Title: Interaction partners of FLAG-tagged COX4 in human HEK293 cells

COX4, a nuclear-encoded core subunit of cytochrome c oxidase (Complex IV), was expressed with a FLAG tag in wild-type HEK293 cells. Tagged complexes were pulled down with anti-FLAG antibody and compared with pull-downs from cells without the tagged protein. The aim was to capture Complex IV, its assembly intermediates and factors that help build it.

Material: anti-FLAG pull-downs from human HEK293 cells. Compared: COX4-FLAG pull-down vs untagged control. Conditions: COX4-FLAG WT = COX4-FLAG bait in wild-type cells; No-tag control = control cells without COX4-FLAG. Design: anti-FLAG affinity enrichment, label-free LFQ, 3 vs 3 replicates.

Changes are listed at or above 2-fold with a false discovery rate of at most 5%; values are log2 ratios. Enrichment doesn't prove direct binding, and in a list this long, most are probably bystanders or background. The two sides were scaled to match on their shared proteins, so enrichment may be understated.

Of 888 proteins compared, 139 were enriched.

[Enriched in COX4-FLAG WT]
{"symbol": "COX5A", "accession": "P20674", "protein": "Cytochrome c oxidase subunit 5A, mitochondrial", "log2_ratio": "+10.9", "replicates_agreeing": "3/3"}
{"symbol": "RMND1", "accession": "Q9NWS8", "protein": "Required for meiotic nuclear division protein 1 homolog", "log2_ratio": "+7.3", "replicates_agreeing": "3/3"}
{"symbol": "COA3", "accession": "Q9Y2R0", "protein": "Cytochrome c oxidase assembly factor 3 homolog, mitochondrial", "log2_ratio": "+7.0", "replicates_agreeing": "3/3"}
{"symbol": "COX4I1", "accession": "P13073", "protein": "Cytochrome c oxidase subunit 4 isoform 1, mitochondrial", "log2_ratio": "+6.8", "replicates_agreeing": "3/3"}
{"symbol": "COX5B", "accession": "P10606", "protein": "Cytochrome c oxidase subunit 5B, mitochondrial", "log2_ratio": "+6.5", "replicates_agreeing": "3/3"}
{"symbol": "TIMM44", "accession": "O43615", "protein": "Mitochondrial import inner membrane translocase subunit TIM44", "log2_ratio": "+5.4", "replicates_agreeing": "3/3"}
{"symbol": "SFXN1", "accession": "Q9H9B4", "protein": "Sideroflexin-1", "log2_ratio": "+4.7", "replicates_agreeing": "3/3"}
{"symbol": "SLC25A13", "accession": "Q9UJS0", "protein": "Electrogenic aspartate/glutamate antiporter SLC25A13, mitochondrial", "log2_ratio": "+4.5", "replicates_agreeing": "3/3"}
{"symbol": "NDUFS2", "accession": "O75306", "protein": "NADH dehydrogenase [ubiquinone] iron-sulfur protein 2, mitochondrial", "log2_ratio": "+4.2", "replicates_agreeing": "3/3"}
{"symbol": "ATP5F1B", "accession": "P06576", "protein": "ATP synthase F(1) complex subunit beta, mitochondrial", "log2_ratio": "+3.7", "replicates_agreeing": "3/3"}
{"symbol": "UQCRB", "accession": "P14927", "protein": "Cytochrome b-c1 complex subunit 7", "log2_ratio": "+3.5", "replicates_agreeing": "3/3"}
{"symbol": "ATP5F1A", "accession": "P25705", "protein": "ATP synthase F(1) complex subunit alpha, mitochondrial", "log2_ratio": "+3.4", "replicates_agreeing": "3/3"}
{"symbol": "SLC25A3", "accession": "Q00325", "protein": "Solute carrier family 25 member 3", "log2_ratio": "+3.4", "replicates_agreeing": "3/3"}
{"symbol": "ATP5PF", "accession": "P18859", "protein": "ATP synthase peripheral stalk subunit F6, mitochondrial", "log2_ratio": "+3.2", "replicates_agreeing": "3/3"}
{"symbol": "NDUFB10", "accession": "O96000", "protein": "NADH dehydrogenase [ubiquinone] 1 beta subcomplex subunit 10", "log2_ratio": "+3.2", "replicates_agreeing": "3/3"}
{"symbol": "AGK", "accession": "Q53H12", "protein": "Acylglycerol kinase, mitochondrial", "log2_ratio": "+3.1", "replicates_agreeing": "3/3"}
{"symbol": "NDUFAF4", "accession": "Q9P032", "protein": "NADH dehydrogenase [ubiquinone] 1 alpha subcomplex assembly factor 4", "log2_ratio": "+3.1", "replicates_agreeing": "3/3"}
{"symbol": "NDUFA10", "accession": "O95299", "protein": "NADH dehydrogenase [ubiquinone] 1 alpha subcomplex subunit 10, mitochondrial", "log2_ratio": "+3.0", "replicates_agreeing": "3/3"}
{"symbol": "SDHB", "accession": "P21912", "protein": "Succinate dehydrogenase [ubiquinone] iron-sulfur subunit, mitochondrial", "log2_ratio": "+3.0", "replicates_agreeing": "3/3"}
{"symbol": "SDHA", "accession": "P31040", "protein": "Succinate dehydrogenase [ubiquinone] flavoprotein subunit, mitochondrial", "log2_ratio": "+3.0", "replicates_agreeing": "3/3"}
{"symbol": "ATP5PB", "accession": "P24539", "protein": "ATP synthase peripheral stalk subunit b, mitochondrial", "log2_ratio": "+3.0", "replicates_agreeing": "3/3"}
{"symbol": "ATP5PO", "accession": "P48047", "protein": "ATP synthase peripheral stalk subunit OSCP, mitochondrial", "log2_ratio": "+2.9", "replicates_agreeing": "3/3"}
{"symbol": "ATP5PD", "accession": "O75947", "protein": "ATP synthase peripheral stalk subunit d, mitochondrial", "log2_ratio": "+2.9", "replicates_agreeing": "3/3"}
{"symbol": "TIMM50", "accession": "Q3ZCQ8", "protein": "Mitochondrial import inner membrane translocase subunit TIM50", "log2_ratio": "+2.6", "replicates_agreeing": "3/3"}
{"symbol": "SLC25A11", "accession": "Q02978", "protein": "Mitochondrial 2-oxoglutarate/malate carrier protein", "log2_ratio": "+2.6", "replicates_agreeing": "3/3"}
{"symbol": "UQCRFS1/UQCRFS1P1", "accession": "P47985", "protein": "Cytochrome b-c1 complex subunit Rieske, mitochondrial", "log2_ratio": "+2.6", "replicates_agreeing": "3/3"}
{"symbol": "NDUFV1", "accession": "P49821", "protein": "NADH dehydrogenase [ubiquinone] flavoprotein 1, mitochondrial", "log2_ratio": "+2.5", "replicates_agreeing": "3/3"}
{"symbol": "UQCRH", "accession": "P07919", "protein": "Cytochrome b-c1 complex subunit 6, mitochondrial", "log2_ratio": "+2.4", "replicates_agreeing": "3/3"}
{"symbol": "LYRM4", "accession": "Q9HD34", "protein": "LYR motif-containing protein 4", "log2_ratio": "+2.4", "replicates_agreeing": "3/3"}
{"symbol": "STOML2", "accession": "Q9UJZ1", "protein": "Stomatin-like protein 2, mitochondrial", "log2_ratio": "+2.3", "replicates_agreeing": "3/3"}
{"symbol": "SLC30A9", "accession": "Q6PML9", "protein": "Proton-coupled zinc antiporter SLC30A9, mitochondrial", "log2_ratio": "+2.3", "replicates_agreeing": "3/3"}
{"symbol": "RPS21", "accession": "P63220", "protein": "Small ribosomal subunit protein eS21", "log2_ratio": "+2.3", "replicates_agreeing": "3/3"}
{"symbol": "NDUFA8", "accession": "P51970", "protein": "NADH dehydrogenase [ubiquinone] 1 alpha subcomplex subunit 8", "log2_ratio": "+2.2", "replicates_agreeing": "3/3"}
{"symbol": "MCU", "accession": "Q8NE86", "protein": "Calcium uniporter protein, mitochondrial", "log2_ratio": "+2.1", "replicates_agreeing": "3/3"}
{"symbol": "HAX1", "accession": "O00165", "protein": "HCLS1-associated protein X-1", "log2_ratio": "+2.1", "replicates_agreeing": "3/3"}
{"symbol": "SLC25A6", "accession": "P12236", "protein": "ADP/ATP translocase 3", "log2_ratio": "+2.1", "replicates_agreeing": "3/3"}
{"symbol": "NDUFV3", "accession": "P56181", "protein": "NADH dehydrogenase [ubiquinone] flavoprotein 3, mitochondrial", "log2_ratio": "+2.1", "replicates_agreeing": "3/3"}
{"symbol": "EIF3K", "accession": "Q9UBQ5", "protein": "Eukaryotic translation initiation factor 3 subunit K", "log2_ratio": "+2.0", "replicates_agreeing": "3/3"}
{"symbol": "SLC25A10", "accession": "Q9UBX3", "protein": "Mitochondrial dicarboxylate carrier", "log2_ratio": "+2.0", "replicates_agreeing": "3/3"}
{"symbol": "NDUFS3", "accession": "O75489", "protein": "NADH dehydrogenase [ubiquinone] iron-sulfur protein 3, mitochondrial", "log2_ratio": "+2.0", "replicates_agreeing": "3/3"}
{"symbol": "ATP5F1C", "accession": "P36542", "protein": "ATP synthase F(1) complex subunit gamma, mitochondrial", "log2_ratio": "+2.0", "replicates_agreeing": "3/3"}
{"symbol": "MRPL52", "accession": "Q86TS9", "protein": "Large ribosomal subunit protein mL52", "log2_ratio": "+1.9", "replicates_agreeing": "3/3"}
{"symbol": "PPIF", "accession": "P30405", "protein": "Peptidyl-prolyl cis-trans isomerase F, mitochondrial", "log2_ratio": "+1.9", "replicates_agreeing": "3/3"}
{"symbol": "RBM3", "accession": "P98179", "protein": "RNA-binding protein 3", "log2_ratio": "+1.8", "replicates_agreeing": "3/3"}
{"symbol": "NDUFV2", "accession": "P19404", "protein": "NADH dehydrogenase [ubiquinone] flavoprotein 2, mitochondrial", "log2_ratio": "+1.8", "replicates_agreeing": "3/3"}
{"symbol": "UQCRC1", "accession": "P31930", "protein": "Cytochrome b-c1 complex subunit 1, mitochondrial", "log2_ratio": "+1.7", "replicates_agreeing": "3/3"}
{"symbol": "S100A8", "accession": "P05109", "protein": "Protein S100-A8", "log2_ratio": "+1.7", "replicates_agreeing": "3/3"}
{"symbol": "NDUFB3", "accession": "O43676", "protein": "NADH dehydrogenase [ubiquinone] 1 beta subcomplex subunit 3", "log2_ratio": "+1.7", "replicates_agreeing": "3/3"}
{"symbol": "UQCRC2", "accession": "P22695", "protein": "Cytochrome b-c1 complex subunit 2, mitochondrial", "log2_ratio": "+1.7", "replicates_agreeing": "3/3"}
{"symbol": "UQCC2", "accession": "Q9BRT2", "protein": "Ubiquinol-cytochrome c reductase complex assembly factor 2", "log2_ratio": "+1.7", "replicates_agreeing": "3/3"}
{"symbol": "COA5", "accession": "Q86WW8", "protein": "Cytochrome c oxidase assembly factor 5", "log2_ratio": "+1.7", "replicates_agreeing": "3/3"}
{"symbol": "PHB1", "accession": "P35232", "protein": "Prohibitin 1", "log2_ratio": "+1.7", "replicates_agreeing": "3/3"}
{"symbol": "GHITM", "accession": "Q9H3K2", "protein": "Growth hormone-inducible transmembrane protein", "log2_ratio": "+1.6", "replicates_agreeing": "3/3"}
{"symbol": "NDUFB8", "accession": "O95169", "protein": "NADH dehydrogenase [ubiquinone] 1 beta subcomplex subunit 8, mitochondrial", "log2_ratio": "+1.6", "replicates_agreeing": "3/3"}
{"symbol": "NDUFA7", "accession": "O95182", "protein": "NADH dehydrogenase [ubiquinone] 1 alpha subcomplex subunit 7", "log2_ratio": "+1.6", "replicates_agreeing": "3/3"}
{"symbol": "SFXN4", "accession": "Q6P4A7", "protein": "Sideroflexin-4", "log2_ratio": "+1.6", "replicates_agreeing": "3/3"}
{"symbol": "NDUFAF2", "accession": "Q8N183", "protein": "NADH dehydrogenase [ubiquinone] 1 alpha subcomplex assembly factor 2", "log2_ratio": "+1.6", "replicates_agreeing": "3/3"}
{"symbol": "RAB5C", "accession": "P51148", "protein": "Ras-related protein Rab-5C", "log2_ratio": "+1.6", "replicates_agreeing": "3/3"}
{"symbol": "MRPL50", "accession": "Q8N5N7", "protein": "Large ribosomal subunit protein mL50", "log2_ratio": "+1.5", "replicates_agreeing": "3/3"}
{"symbol": "MAIP1", "accession": "Q8WWC4", "protein": "m-AAA protease-interacting protein 1, mitochondrial", "log2_ratio": "+1.5", "replicates_agreeing": "3/3"}
{"symbol": "MTX2", "accession": "O75431", "protein": "Metaxin-2", "log2_ratio": "+1.5", "replicates_agreeing": "3/3"}
{"symbol": "SCO2", "accession": "O43819", "protein": "Protein SCO2 homolog, mitochondrial", "log2_ratio": "+1.5", "replicates_agreeing": "3/3"}
{"symbol": "CYC1", "accession": "P08574", "protein": "Cytochrome c1, heme protein, mitochondrial", "log2_ratio": "+1.5", "replicates_agreeing": "3/3"}
{"symbol": "CORO7/PAM16", "accession": "P57737", "protein": "Coronin-7", "log2_ratio": "+1.5", "replicates_agreeing": "3/3"}
{"symbol": "TIMM21", "accession": "Q9BVV7", "protein": "Mitochondrial import inner membrane translocase subunit Tim21", "log2_ratio": "+1.4", "replicates_agreeing": "3/3"}
{"symbol": "NDUFB7", "accession": "P17568", "protein": "NADH dehydrogenase [ubiquinone] 1 beta subcomplex subunit 7", "log2_ratio": "+1.4", "replicates_agreeing": "3/3"}
{"symbol": "YME1L1", "accession": "Q96TA2", "protein": "ATP-dependent zinc metalloprotease YME1L1", "log2_ratio": "+1.4", "replicates_agreeing": "3/3"}
{"symbol": "ACAD9", "accession": "Q9H845", "protein": "Complex I assembly factor ACAD9, mitochondrial", "log2_ratio": "+1.4", "replicates_agreeing": "3/3"}
{"symbol": "DIABLO", "accession": "Q9NR28", "protein": "Diablo IAP-binding mitochondrial protein", "log2_ratio": "+1.4", "replicates_agreeing": "3/3"}
{"symbol": "NDUFS6", "accession": "O75380", "protein": "NADH dehydrogenase [ubiquinone] iron-sulfur protein 6, mitochondrial", "log2_ratio": "+1.4", "replicates_agreeing": "3/3"}
{"symbol": "PRDX2", "accession": "P32119", "protein": "Peroxiredoxin-2", "log2_ratio": "+1.4", "replicates_agreeing": "2/2"}
{"symbol": "NDUFS1", "accession": "P28331", "protein": "NADH-ubiquinone oxidoreductase 75 kDa subunit, mitochondrial", "log2_ratio": "+1.4", "replicates_agreeing": "3/3"}
{"symbol": "MRPL13", "accession": "Q9BYD1", "protein": "Large ribosomal subunit protein uL13m", "log2_ratio": "+1.4", "replicates_agreeing": "3/3"}
{"symbol": "NDUFS8", "accession": "O00217", "protein": "NADH dehydrogenase [ubiquinone] iron-sulfur protein 8, mitochondrial", "log2_ratio": "+1.4", "replicates_agreeing": "3/3"}
{"symbol": "GAPDH", "accession": "P04406", "protein": "Glyceraldehyde-3-phosphate dehydrogenase", "log2_ratio": "+1.4", "replicates_agreeing": "3/3"}
{"symbol": "MRPS6", "accession": "P82932", "protein": "Small ribosomal subunit protein bS6m", "log2_ratio": "+1.3", "replicates_agreeing": "3/3"}
{"symbol": "NDUFS7", "accession": "O75251", "protein": "NADH dehydrogenase [ubiquinone] iron-sulfur protein 7, mitochondrial", "log2_ratio": "+1.3", "replicates_agreeing": "3/3"}
{"symbol": "SLC25A5", "accession": "P05141", "protein": "ADP/ATP translocase 2", "log2_ratio": "+1.3", "replicates_agreeing": "3/3"}
{"symbol": "ATP5MF", "accession": "P56134", "protein": "ATP synthase F(0) complex subunit f, mitochondrial", "log2_ratio": "+1.3", "replicates_agreeing": "3/3"}
{"symbol": "SLC25A1", "accession": "P53007", "protein": "Tricarboxylate transport protein, mitochondrial", "log2_ratio": "+1.3", "replicates_agreeing": "3/3"}
{"symbol": "AIFM1", "accession": "O95831", "protein": "Apoptosis-inducing factor 1, mitochondrial", "log2_ratio": "+1.3", "replicates_agreeing": "3/3"}
{"symbol": "SLC25A4", "accession": "P12235", "protein": "ADP/ATP translocase 1", "log2_ratio": "+1.2", "replicates_agreeing": "3/3"}
{"symbol": "RPS28", "accession": "P62857", "protein": "Small ribosomal subunit protein eS28", "log2_ratio": "+1.2", "replicates_agreeing": "3/3"}
{"symbol": "PHB2", "accession": "Q99623", "protein": "Prohibitin-2", "log2_ratio": "+1.2", "replicates_agreeing": "3/3"}
{"symbol": "TXNDC12", "accession": "O95881", "protein": "Thioredoxin domain-containing protein 12", "log2_ratio": "+1.2", "replicates_agreeing": "3/3"}
{"symbol": "OCIAD1", "accession": "Q9NX40", "protein": "OCIA domain-containing protein 1", "log2_ratio": "+1.2", "replicates_agreeing": "3/3"}
{"symbol": "HSD17B10", "accession": "Q99714", "protein": "3-hydroxyacyl-CoA dehydrogenase type-2", "log2_ratio": "+1.2", "replicates_agreeing": "3/3"}
{"symbol": "HSPE1", "accession": "P61604", "protein": "10 kDa heat shock protein, mitochondrial", "log2_ratio": "+1.2", "replicates_agreeing": "3/3"}
{"symbol": "ECSIT", "accession": "Q9BQ95", "protein": "Evolutionarily conserved signaling intermediate in Toll pathway, mitochondrial", "log2_ratio": "+1.1", "replicates_agreeing": "3/3"}
{"symbol": "MYL6", "accession": "P60660", "protein": "Myosin light polypeptide 6", "log2_ratio": "+1.1", "replicates_agreeing": "3/3"}
{"symbol": "HSD17B4", "accession": "P51659", "protein": "Peroxisomal multifunctional enzyme type 2", "log2_ratio": "+1.1", "replicates_agreeing": "3/3"}
{"symbol": "EIF4E", "accession": "P06730", "protein": "Eukaryotic translation initiation factor 4E", "log2_ratio": "+1.1", "replicates_agreeing": "2/2"}
{"symbol": "RPS29", "accession": "P62273", "protein": "Small ribosomal subunit protein uS14", "log2_ratio": "+1.1", "replicates_agreeing": "3/3"}
{"symbol": "HNRNPA1/HNRNPA1L2", "accession": "P09651", "protein": "Heterogeneous nuclear ribonucleoprotein A1", "log2_ratio": "+1.0", "replicates_agreeing": "3/3"}
{"symbol": "SLIRP", "accession": "Q9GZT3", "protein": "SRA stem-loop-interacting RNA-binding protein, mitochondrial", "log2_ratio": "+1.0", "replicates_agreeing": "3/3"}
{"symbol": "CRYZ", "accession": "Q08257", "protein": "Quinone oxidoreductase", "log2_ratio": "+1.0", "replicates_agreeing": "3/3"}
{"symbol": "MRPL53", "accession": "Q96EL3", "protein": "Large ribosomal subunit protein mL53", "log2_ratio": "+1.0", "replicates_agreeing": "3/3"}

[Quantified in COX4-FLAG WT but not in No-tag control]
{"gene_name": "CMC1", "accession": "Q7Z7K0", "name": "COX assembly mitochondrial protein homolog", "replicates_detected": "3/3"}
{"gene_name": "ATP5F1EP2/ATP5F1E", "accession": "Q5VTU8", "name": "ATP synthase subunit epsilon-like protein, mitochondrial", "replicates_detected": "3/3"}
{"gene_name": "COX7B", "accession": "P24311", "name": "Cytochrome c oxidase subunit 7B, mitochondrial", "replicates_detected": "3/3"}
{"gene_name": "COX6B1", "accession": "P14854", "name": "Cytochrome c oxidase subunit 6B1", "replicates_detected": "3/3"}
{"gene_name": "TIMM23", "accession": "O14925", "name": "Mitochondrial import inner membrane translocase subunit Tim23", "replicates_detected": "3/3"}
{"gene_name": "SCO1", "accession": "O75880", "name": "Protein SCO1 homolog, mitochondrial", "replicates_detected": "3/3"}
{"gene_name": "NNT", "accession": "Q13423", "name": "NAD(P) transhydrogenase, mitochondrial", "replicates_detected": "3/3"}
{"gene_name": "DHODH", "accession": "Q02127", "name": "Dihydroorotate dehydrogenase (quinone), mitochondrial", "replicates_detected": "3/3"}
{"gene_name": "ATP5ME", "accession": "P56385", "name": "ATP synthase F(0) complex subunit e, mitochondrial", "replicates_detected": "3/3"}
{"gene_name": "SLC25A24", "accession": "Q6NUK1", "name": "Mitochondrial adenyl nucleotide antiporter SLC25A24", "replicates_detected": "3/3"}
{"gene_name": "HCCS", "accession": "P53701", "name": "Holocytochrome c-type synthase", "replicates_detected": "3/3"}
{"gene_name": "GPD2", "accession": "P43304", "name": "Glycerol-3-phosphate dehydrogenase, mitochondrial", "replicates_detected": "3/3"}
{"gene_name": "SFXN3", "accession": "Q9BWM7", "name": "Sideroflexin-3", "replicates_detected": "3/3"}
{"gene_name": "LYZ", "accession": "P61626", "name": "Lysozyme C", "replicates_detected": "3/3"}
{"gene_name": "NDUFA12", "accession": "Q9UI09", "name": "NADH dehydrogenase [ubiquinone] 1 alpha subcomplex subunit 12", "replicates_detected": "3/3"}
{"gene_name": "TIMM17B", "accession": "O60830", "name": "Mitochondrial import inner membrane translocase subunit Tim17-B", "replicates_detected": "3/3"}
{"gene_name": "NDUFAF3", "accession": "Q9BU61", "name": "NADH dehydrogenase [ubiquinone] 1 alpha subcomplex assembly factor 3", "replicates_detected": "3/3"}
{"gene_name": "TIMM29", "accession": "Q9BSF4", "name": "Mitochondrial import inner membrane translocase subunit Tim29", "replicates_detected": "3/3"}
{"gene_name": "TIMM10", "accession": "P62072", "name": "Mitochondrial import inner membrane translocase subunit Tim10", "replicates_detected": "3/3"}
{"gene_name": "RPLP1", "accession": "P05386", "name": "Large ribosomal subunit protein P1", "replicates_detected": "3/3"}
{"gene_name": "TIMM17A", "accession": "Q99595", "name": "Mitochondrial import inner membrane translocase subunit Tim17-A", "replicates_detected": "3/3"}
{"gene_name": "COX15", "accession": "Q7KZN9", "name": "Heme A synthase COX15", "replicates_detected": "3/3"}
{"gene_name": "TMEM160", "accession": "Q9NX00", "name": "Transmembrane protein 160", "replicates_detected": "3/3"}
{"gene_name": "MT-CO1", "accession": "P00395", "name": "Cytochrome c oxidase subunit 1", "replicates_detected": "3/3"}
{"gene_name": "RAC1/RAC2", "accession": "P63000", "name": "Ras-related C3 botulinum toxin substrate 1", "replicates_detected": "3/3"}
{"gene_name": "NDUFA6", "accession": "P56556", "name": "NADH dehydrogenase [ubiquinone] 1 alpha subcomplex subunit 6", "replicates_detected": "3/3"}
{"gene_name": "ETFA", "accession": "P13804", "name": "Electron transfer flavoprotein subunit alpha, mitochondrial", "replicates_detected": "3/3"}
{"gene_name": "SURF1", "accession": "Q15526", "name": "Surfeit locus protein 1", "replicates_detected": "3/3"}
{"gene_name": "COA6", "accession": "Q5JTJ3", "name": "Cytochrome c oxidase assembly factor 6 homolog", "replicates_detected": "3/3"}
{"gene_name": "UQCC1", "accession": "Q9NVA1", "name": "Ubiquinol-cytochrome c reductase complex assembly factor 1", "replicates_detected": "3/3"}
{"gene_name": "COX16", "accession": "Q9P0S2", "name": "Cytochrome c oxidase assembly protein COX16 homolog, mitochondrial", "replicates_detected": "3/3"}
{"gene_name": "COX7A2", "accession": "P14406", "name": "Cytochrome c oxidase subunit 7A2, mitochondrial", "replicates_detected": "3/3"}
{"gene_name": "NDUFS4", "accession": "O43181", "name": "NADH dehydrogenase [ubiquinone] iron-sulfur protein 4, mitochondrial", "replicates_detected": "3/3"}
{"gene_name": "SLC25A19", "accession": "Q9HC21", "name": "Mitochondrial thiamine pyrophosphate carrier", "replicates_detected": "3/3"}
{"gene_name": "TMEM65", "accession": "Q6PI78", "name": "Transmembrane protein 65", "replicates_detected": "3/3"}
{"gene_name": "YBEY", "accession": "P58557", "name": "Endoribonuclease YbeY", "replicates_detected": "3/3"}
{"gene_name": "NDUFB4", "accession": "O95168", "name": "NADH dehydrogenase [ubiquinone] 1 beta subcomplex subunit 4", "replicates_detected": "3/3"}
{"gene_name": "COX7A2L", "accession": "O14548", "name": "Cytochrome c oxidase subunit 7A2-like, mitochondrial", "replicates_detected": "3/3"}
{"gene_name": "OMA1", "accession": "Q96E52", "name": "Metalloendopeptidase OMA1, mitochondrial", "replicates_detected": "3/3"}
{"gene_name": "NDUFB5", "accession": "O43674", "name": "NADH dehydrogenase [ubiquinone] 1 beta subcomplex subunit 5, mitochondrial", "replicates_detected": "3/3"}
{"gene_name": "ECHS1", "accession": "P30084", "name": "Enoyl-CoA hydratase, mitochondrial", "replicates_detected": "3/3"}
{"gene_name": "LYRM7", "accession": "Q5U5X0", "name": "Complex III assembly factor LYRM7", "replicates_detected": "3/3"}

Other Complex IV subunits (COX5A, COX5B, COX6B1, COX7B, MT-CO1) are strongly enriched. So are assembly factors, including COA3, COA5, CMC1, SCO1 and SCO2. Subunits of Complexes I, II, III and ATP synthase are also recovered, consistent with respiratory supercomplexes and inner-membrane neighbours co-purifying with the bait.